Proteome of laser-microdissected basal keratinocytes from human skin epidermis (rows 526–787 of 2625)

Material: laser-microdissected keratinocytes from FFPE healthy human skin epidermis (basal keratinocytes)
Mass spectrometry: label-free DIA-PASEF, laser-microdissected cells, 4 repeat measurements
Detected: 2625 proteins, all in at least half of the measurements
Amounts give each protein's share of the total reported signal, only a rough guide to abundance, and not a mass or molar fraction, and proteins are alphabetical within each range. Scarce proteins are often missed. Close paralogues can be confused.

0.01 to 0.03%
ACADVL (Very long-chain specific acyl-CoA dehydrogenase, mitochondrial) [P49748]
ACP1 (Low molecular weight phosphotyrosine protein phosphatase) [P24666]
ACTR1A (Alpha-centractin) [P61163]
AHCYL2 (Adenosylhomocysteinase 3) [Q96HN2]
ALDH4A1 (Delta-1-pyrroline-5-carboxylate dehydrogenase, mitochondrial) [P30038]
ANXA11 (Annexin A11) [P50995]
AP2S1 (AP-2 complex subunit sigma) [P53680]
API5 (Apoptosis inhibitor 5) [Q9BZZ5]
AQR (RNA helicase aquarius) [O60306]
ARHGAP1 (Rho GTPase-activating protein 1) [Q07960]
ARL8B (ADP-ribosylation factor-like protein 8B) [Q9NVJ2]
ATP5F1D (ATP synthase F(1) complex subunit delta, mitochondrial) [P30049]
ATP5ME (ATP synthase F(0) complex subunit e, mitochondrial) [P56385]
ATP5MG (ATP synthase F(0) complex subunit g, mitochondrial) [O75964]
ATP5PB (ATP synthase peripheral stalk subunit b, mitochondrial) [P24539]
ATP5PD (ATP synthase peripheral stalk subunit d, mitochondrial) [O75947]
ATP6V1A (V-type proton ATPase catalytic subunit A) [P38606]
BCAP31 (B-cell receptor-associated protein 31) [P51572]
BLVRA (Biliverdin reductase A) [P53004]
C1QBP (Complement component 1 Q subcomponent-binding protein, mitochondrial) [Q07021]
CAPNS1 (Calpain small subunit 1) [P04632]
CCAR2 (Cell cycle and apoptosis regulator protein 2) [Q8N163]
CCT2 (T-complex protein 1 subunit beta) [P78371]
CDH13 (Cadherin-13) [P55290]
CDSN (Corneodesmosin) [Q15517]
CDV3 (Protein CDV3 homolog) [Q9UKY7]
CHD4 (Chromodomain-helicase-DNA-binding protein 4) [Q14839]
CKAP4 (Cytoskeleton-associated protein 4) [Q07065]
CLTB (Clathrin light chain B) [P09497]
CMPK1 (UMP-CMP kinase) [P30085]
COL4A2 (Collagen alpha-2(IV) chain) [P08572]
COPB2 (Coatomer subunit beta') [P35606]
CORO1B (Coronin-1B) [Q9BR76]
CPNE1 (Copine-1) [Q99829]
CPVL (Probable serine carboxypeptidase CPVL) [Q9H3G5]
CSNK1A1 (Casein kinase I isoform alpha) [P48729]
CUTA (Protein CutA) [O60888]
DARS1 (Aspartate--tRNA ligase, cytoplasmic) [P14868]
DBI (Acyl-CoA-binding protein) [P07108]
DCPS (m7GpppX diphosphatase) [Q96C86]
DCTN2 (Dynactin subunit 2) [Q13561]
DCXR (L-xylulose reductase) [Q7Z4W1]
DDT (D-dopachrome decarboxylase) [P30046]
DDX5 (Probable ATP-dependent RNA helicase DDX5) [P17844]
DECR1 (2,4-dienoyl-CoA reductase [(3E)-enoyl-CoA-producing], mitochondrial) [Q16698]
DEK (Protein DEK) [P35659]
DHX15 (ATP-dependent RNA helicase DHX15) [O43143]
DLAT (Dihydrolipoyllysine-residue acetyltransferase component of pyruvate dehydrogenase complex, mitochondrial) [P10515]
DNAJB1 (DnaJ homolog subfamily B member 1) [P25685]
DNM2 (Dynamin-2) [P50570]
DPY30 (Protein dpy-30 homolog) [Q9C005]
DR1 (Protein Dr1) [Q01658]
DSC1 (Desmocollin-1) [Q08554]
DUSP23 (Dual specificity protein phosphatase 23) [Q9BVJ7]
ECH1 (Delta(3,5)-Delta(2,4)-dienoyl-CoA isomerase, mitochondrial) [Q13011]
EGFR (Epidermal growth factor receptor) [P00533]
EIF2S1 (Eukaryotic translation initiation factor 2 subunit 1) [P05198]
EIF2S3 (Eukaryotic translation initiation factor 2 subunit 3) [P41091]
EIF3A (Eukaryotic translation initiation factor 3 subunit A) [Q14152]
EIF3B (Eukaryotic translation initiation factor 3 subunit B) [P55884]
EIF3F (Eukaryotic translation initiation factor 3 subunit F) [O00303]
EIF3G (Eukaryotic translation initiation factor 3 subunit G) [O75821]
EIF3H (Eukaryotic translation initiation factor 3 subunit H) [O15372]
EIF3I (Eukaryotic translation initiation factor 3 subunit I) [Q13347]
EIF3L (Eukaryotic translation initiation factor 3 subunit L) [Q9Y262]
EIF4A2 (Eukaryotic initiation factor 4A-II) [Q14240]
EIF4H (Eukaryotic translation initiation factor 4H) [Q15056]
ELAVL1 (ELAV-like protein 1) [Q15717]
ENSA (Alpha-endosulfine) [O43768]
EPRS1 (Bifunctional glutamate/proline--tRNA ligase) [P07814]
ETF1 (Eukaryotic peptide chain release factor subunit 1) [P62495]
ETFA (Electron transfer flavoprotein subunit alpha, mitochondrial) [P13804]
ETFB (Electron transfer flavoprotein subunit beta) [P38117]
EWSR1 (RNA-binding protein EWS) [Q01844]
FARSA (Phenylalanine--tRNA ligase alpha subunit) [Q9Y285]
FARSB (Phenylalanine--tRNA ligase beta subunit) [Q9NSD9]
FAU (Ubiquitin-like FUBI-ribosomal protein eS30 fusion protein) [P62861]
FHL2 (Four and a half LIM domains protein 2) [Q14192]
FSCN1 (Fascin) [Q16658]
GAR1 (H/ACA ribonucleoprotein complex subunit 1) [Q9NY12]
GART (Trifunctional purine biosynthetic protein adenosine-3) [P22102]
GDPD2 (Glycerophosphoinositol inositolphosphodiesterase GDPD2) [Q9HCC8]
GMPS (GMP synthase [glutamine-hydrolyzing]) [P49915]
GPX1 (Glutathione peroxidase 1) [P07203]
GSR (Glutathione reductase, mitochondrial) [P00390]
GTF2I (General transcription factor II-I) [P78347]
GUK1 (Guanylate kinase) [Q16774]
H1-10 (Histone H1.10) [Q92522]
HADH (Hydroxyacyl-coenzyme A dehydrogenase, mitochondrial) [Q16836]
HARS1 (Histidine--tRNA ligase, cytoplasmic) [P12081]
HDAC2 (Histone deacetylase 2) [Q92769]
HNRNPAB (Heterogeneous nuclear ribonucleoprotein A/B) [Q99729]
HNRNPH3 (Heterogeneous nuclear ribonucleoprotein H3) [P31942]
HNRNPUL1 (Heterogeneous nuclear ribonucleoprotein U-like protein 1) [Q9BUJ2]
HRNR (Hornerin) [Q86YZ3]
HSPA4 (Heat shock 70 kDa protein 4) [P34932]
HSPA9 (Stress-70 protein, mitochondrial) [P38646]
HSPG2 (Basement membrane-specific heparan sulfate proteoglycan core protein) [P98160]
HUWE1 (E3 ubiquitin-protein ligase HUWE1) [Q7Z6Z7]
IARS1 (Isoleucine--tRNA ligase, cytoplasmic) [P41252]
IDH2 (Isocitrate dehydrogenase [NADP], mitochondrial) [P48735]
IDH3A (Isocitrate dehydrogenase [NAD] subunit alpha, mitochondrial) [P50213]
IDH3G (Isocitrate dehydrogenase [NAD] subunit gamma, mitochondrial) [P51553]
IGHA1 (Immunoglobulin heavy constant alpha 1) [P01876]
IGHG2 (Immunoglobulin heavy constant gamma 2) [P01859]
ISOC1 (Isochorismatase domain-containing protein 1) [Q96CN7]
ITGA2 (Integrin alpha-2) [P17301]
KHDRBS1 (KH domain-containing, RNA-binding, signal transduction-associated protein 1) [Q07666]
KIF5B (Kinesin-1 heavy chain) [P33176]
KLC3 (Kinesin light chain 3) [Q6P597]
KPNB1 (Importin subunit beta-1) [Q14974]
KRT16 (Keratin, type I cytoskeletal 16) [P08779]
KRT74 (Keratin, type II cytoskeletal 74) [Q7RTS7]
KTN1 (Kinectin) [Q86UP2]
LAD1 (Ladinin-1) [O00515]
LAMC1 (Laminin subunit gamma-1) [P11047]
LAP3 (Cytosol aminopeptidase) [P28838]
LCP1 (Plastin-2) [P13796]
LGALS1 (Galectin-1) [P09382]
LIN7C (Protein lin-7 homolog C) [Q9NUP9]
LRPPRC (Leucine-rich PPR motif-containing protein, mitochondrial) [P42704]
LRRC47 (Leucine-rich repeat-containing protein 47) [Q8N1G4]
LSM6 (U6 snRNA-associated Sm-like protein LSm6) [P62312]
LSM8 (U6 snRNA-associated Sm-like protein LSm8) [O95777]
LTA4H (Leukotriene A-4 hydrolase) [P09960]
LUM (Lumican) [P51884]
LY6D (Lymphocyte antigen 6D) [Q14210]
LYPLA1 (Acyl-protein thioesterase 1) [O75608]
MAPK13 (Mitogen-activated protein kinase 13) [O15264]
MATR3 (Matrin-3) [P43243]
MCM3 (DNA replication licensing factor MCM3) [P25205]
MCM5 (DNA replication licensing factor MCM5) [P33992]
MCM7 (DNA replication licensing factor MCM7) [P33993]
MPST (3-mercaptopyruvate sulfurtransferase) [P25325]
MTHFD1 (C-1-tetrahydrofolate synthase, cytoplasmic) [P11586]
MYO1C (Unconventional myosin-Ic) [O00159]
NAGK (N-acetyl-D-glucosamine kinase) [Q9UJ70]
NAMPT (Nicotinamide phosphoribosyltransferase) [P43490]
NARS1 (Asparagine--tRNA ligase, cytoplasmic) [O43776]
NDUFS1 (NADH-ubiquinone oxidoreductase 75 kDa subunit, mitochondrial) [P28331]
NDUFV2 (NADH dehydrogenase [ubiquinone] flavoprotein 2, mitochondrial) [P19404]
NIBAN2 (Protein Niban 2) [Q96TA1]
NID1 (Nidogen-1) [P14543]
NIPSNAP2 (Protein NipSnap homolog 2) [O75323]
NOP56 (Nucleolar protein 56) [O00567]
NPEPPS (Puromycin-sensitive aminopeptidase) [P55786]
NRM (Nurim) [Q8IXM6]
NSFL1C (NSFL1 cofactor p47) [Q9UNZ2]
NUP93 (Nuclear pore complex protein Nup93) [Q8N1F7]
OGDH (2-oxoglutarate dehydrogenase complex component E1) [Q02218]
OLA1 (Obg-like ATPase 1) [Q9NTK5]
PABPC1 (Polyadenylate-binding protein 1) [P11940]
PAICS (Bifunctional phosphoribosylaminoimidazole carboxylase/phosphoribosylaminoimidazole succinocarboxamide synthetase) [P22234]
PARP1 (Poly [ADP-ribose] polymerase 1) [P09874]
PCYOX1 (Prenylcysteine oxidase 1) [Q9UHG3]
PDHA1 (Pyruvate dehydrogenase E1 component subunit alpha, somatic form, mitochondrial) [P08559]
PDLIM4 (PDZ and LIM domain protein 4) [P50479]
PGM2 (Phosphopentomutase) [Q96G03]
PGRMC2 (Membrane-associated progesterone receptor component 2) [O15173]
PHYHIP (Phytanoyl-CoA hydroxylase-interacting protein) [Q92561]
PITPNB (Phosphatidylinositol transfer protein beta isoform) [P48739]
PLIN3 (Perilipin-3) [O60664]
PML (Protein PML) [P29590]
POLD1 (DNA polymerase delta catalytic subunit) [P28340]
PPA2 (Inorganic pyrophosphatase 2, mitochondrial) [Q9H2U2]
PPIB (Peptidyl-prolyl cis-trans isomerase B) [P23284]
PPP1R13L (RelA-associated inhibitor) [Q8WUF5]
PPP1R14C (Protein phosphatase 1 regulatory subunit 14C) [Q8TAE6]
PPP2R1A (Serine/threonine-protein phosphatase 2A 65 kDa regulatory subunit A alpha isoform) [P30153]
PPP3CA (Protein phosphatase 3 catalytic subunit alpha) [Q08209]
PRELP (Prolargin) [P51888]
PRMT5 (Protein arginine N-methyltransferase 5) [O14744]
PRPF19 (Pre-mRNA-processing factor 19) [Q9UMS4]
PRXL2A (Peroxiredoxin-like 2A) [Q9BRX8]
PSAT1 (Phosphoserine aminotransferase) [Q9Y617]
PSMA6 (Proteasome subunit alpha type-6) [P60900]
PSMB2 (Proteasome subunit beta type-2) [P49721]
PSMB7 (Proteasome subunit beta type-7) [Q99436]
PSMC2 (26S proteasome regulatory subunit 7) [P35998]
PSMC3 (26S proteasome regulatory subunit 6A) [P17980]
PSMC4 (26S proteasome regulatory subunit 6B) [P43686]
PSMC5 (26S proteasome regulatory subunit 8) [P62195]
PSMD14 (26S proteasome non-ATPase regulatory subunit 14) [O00487]
PSMD2 (26S proteasome non-ATPase regulatory subunit 2) [Q13200]
PSMD6 (26S proteasome non-ATPase regulatory subunit 6) [Q15008]
PSMD8 (26S proteasome non-ATPase regulatory subunit 8) [P48556]
PTGFRN (Prostaglandin F2 receptor negative regulator) [Q9P2B2]
RAB14 (Ras-related protein Rab-14) [P61106]
RAB5B (Ras-related protein Rab-5B) [P61020]
RAB6A/RAB6B (Ras-related protein Rab-6A) [P20340]
RAB7A (Ras-related protein Rab-7a) [P51149]
RAB8A (Ras-related protein Rab-8A) [P61006]
RANBP1 (Ran-specific GTPase-activating protein) [P43487]
RARS1 (Arginine--tRNA ligase, cytoplasmic) [P54136]
RBM14 (RNA-binding protein 14) [Q96PK6]
RBM25 (RNA-binding protein 25) [P49756]
RBM39 (RNA-binding protein 39) [Q14498]
RCC1 (Regulator of chromosome condensation) [P18754]
RPA1 (Replication protein A 70 kDa DNA-binding subunit) [P27694]
RPL18A (Large ribosomal subunit protein eL20) [Q02543]
RPL35A (Large ribosomal subunit protein eL33) [P18077]
RPN1 (Dolichyl-diphosphooligosaccharide--protein glycosyltransferase subunit 1) [P04843]
RPS10 (Small ribosomal subunit protein eS10) [P46783]
RPS23 (Small ribosomal subunit protein uS12) [P62266]
RTCB (RNA-splicing ligase RtcB homolog) [Q9Y3I0]
RTRAF (RNA transcription, translation and transport factor protein) [Q9Y224]
RUVBL1 (RuvB-like 1) [Q9Y265]
RUVBL2 (RuvB-like 2) [Q9Y230]
SARNP (SAP domain-containing ribonucleoprotein) [P82979]
SARS1 (Serine--tRNA ligase, cytoplasmic) [P49591]
SDC1 (Syndecan-1) [P18827]
SEPTIN2 (Septin-2) [Q15019]
SEPTIN7 (Septin-7) [Q16181]
SEPTIN9 (Septin-9) [Q9UHD8]
SERBP1 (SERPINE1 mRNA-binding protein 1) [Q8NC51]
SF3A1 (Splicing factor 3A subunit 1) [Q15459]
SF3B1 (Splicing factor 3B subunit 1) [O75533]
SF3B3 (Splicing factor 3B subunit 3) [Q15393]
SH3GL1 (Endophilin-A2) [Q99961]
SHMT2 (Serine hydroxymethyltransferase, mitochondrial) [P34897]
SLC25A24 (Mitochondrial adenyl nucleotide antiporter SLC25A24) [Q6NUK1]
SMU1 (WD40 repeat-containing protein SMU1) [Q2TAY7]
SNRPA1 (U2 small nuclear ribonucleoprotein A') [P09661]
SORD (Sorbitol dehydrogenase) [Q00796]
SRRT (Serrate RNA effector molecule homolog) [Q9BXP5]
SSRP1 (FACT complex subunit SSRP1) [Q08945]
ST13 (Hsc70-interacting protein) [P50502]
STMN1 (Stathmin) [P16949]
STOM (Stomatin) [P27105]
STT3A (Dolichyl-diphosphooligosaccharide--protein glycosyltransferase subunit STT3A) [P46977]
SUMO2 (Small ubiquitin-related modifier 2) [P61956]
SYNE2 (Nesprin-2) [Q8WXH0]
SYPL1 (Synaptophysin-like protein 1) [Q16563]
TBCA (Tubulin-specific chaperone A) [O75347]
TF (Serotransferrin) [P02787]
TGFBI (Transforming growth factor-beta-induced protein ig-h3) [Q15582]
TLN1 (Talin-1) [Q9Y490]
TMED10 (Transmembrane emp24 domain-containing protein 10) [P49755]
TMED9 (Transmembrane emp24 domain-containing protein 9) [Q9BVK6]
TMX1 (Thioredoxin-related transmembrane protein 1) [Q9H3N1]
TPPP (Tubulin polymerization-promoting protein) [O94811]
TTLL12 (Tubulin--tyrosine ligase-like protein 12) [Q14166]
TXNDC17 (Thioredoxin domain-containing protein 17) [Q9BRA2]
TXNL1 (Thioredoxin-like protein 1) [O43396]
U2AF2 (Splicing factor U2AF 65 kDa subunit) [P26368]
U2SURP (U2 snRNP-associated SURP motif-containing protein) [O15042]
UBA2 (SUMO-activating enzyme subunit 2) [Q9UBT2]
UBE2V2 (Ubiquitin-conjugating enzyme E2 variant 2) [Q15819]
UFM1 (Ubiquitin-fold modifier 1) [P61960]
UGDH (UDP-glucose 6-dehydrogenase) [O60701]
UNC45A (Protein unc-45 homolog A) [Q9H3U1]
USP5 (Ubiquitin carboxyl-terminal hydrolase 5) [P45974]
VAT1 (Synaptic vesicle membrane protein VAT-1 homolog) [Q99536]
VCL (Vinculin) [P18206]
VDAC1 (Non-selective voltage-gated ion channel VDAC1) [P21796]
VPS26A (Vacuolar protein sorting-associated protein 26A) [O75436]
VPS29 (Vacuolar protein sorting-associated protein 29) [Q9UBQ0]
VWA5A (von Willebrand factor A domain-containing protein 5A) [O00534]
WASF2 (Actin-binding protein WASF2) [Q9Y6W5]
XPO1 (Exportin-1) [O14980]
YBX3 (Y-box-binding protein 3) [P16989]
ZZEF1 (Zinc finger ZZ-type and EF-hand domain-containing protein 1) [O43149]